**RZ1C (Glycine-rich RNA-binding protein RZ1C), Arabidopsis thaliana**

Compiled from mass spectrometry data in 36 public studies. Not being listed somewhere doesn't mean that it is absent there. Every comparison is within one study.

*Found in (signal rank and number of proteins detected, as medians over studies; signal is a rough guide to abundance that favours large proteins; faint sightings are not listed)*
seed  #880 of 7800 (1 study)
embryo  #690 of 1900 (1 study)
root  #1800 of 6600 (5 studies, 980 to 2500)
cultured cells  #1300 of 3500 (3 studies, 1200 to 1600)
rosette  #1700 of 4600 (2 studies, 1600 to 1800)
cell suspension culture  #1900 of 4800 (1 study)
seedling  #2000 of 4900 (13 studies, middle half 1700 to 2300)
shoot  #2100 of 5200 (4 studies, 960 to 2700)
whole plant  #2300 of 5400 (4 studies, 1500 to 3600)
leaf  #1900 of 3100 (3 studies, 1300 to 2700)
dry seed  #1800 of 2800 (1 study)
mature pollen  #2300 of 3700 (1 study)

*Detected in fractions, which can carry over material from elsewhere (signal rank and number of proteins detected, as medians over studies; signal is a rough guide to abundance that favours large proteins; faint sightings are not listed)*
cell suspension culture, soluble fraction  #1300 of 6000 (1 study)
seed, polysomes  #1400 of 5300 (1 study)
seed, monosomes  #1700 of 5900 (1 study)

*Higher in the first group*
phosphate vs phosphite [Arabidopsis thaliana suspension cell cultures]: 1.5-fold (n=4)
imbibed (48 h) vs after-ripened seeds, monosomal fraction [seeds of Arabidopsis thaliana accession Cvi-0]: 2.5-fold (n=3)
72 h white light vs 0 h (etiolated) [whole seedlings of Arabidopsis thaliana Col-0 grown 3 days in the dark]: 2.1-fold (n=3)
96 h white light vs 0 h (etiolated) [whole seedlings of Arabidopsis thaliana Col-0 grown 3 days in the dark]: 1.9-fold (n=3)
150 mM NaCl for 2 days vs untreated, in Col-0 [seedlings of Arabidopsis thaliana Col-0]: 3.1-fold (n=3)

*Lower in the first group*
nitrogen starvation vs control with nitrogen [Arabidopsis thaliana Col-0 plants]: 2.8-fold (n=4)
nitrogen starvation vs control with nitrogen, in atg5 knockout [Arabidopsis thaliana plants]: 2.5-fold (n=4)
nitrogen starvation vs control with nitrogen, in atg7 knockout [Arabidopsis thaliana plants]: 2.2-fold (n=4)
nitrogen starvation vs control with nitrogen, in atg8 nine-gene mutant [Arabidopsis thaliana plants]: 2-fold (n=4)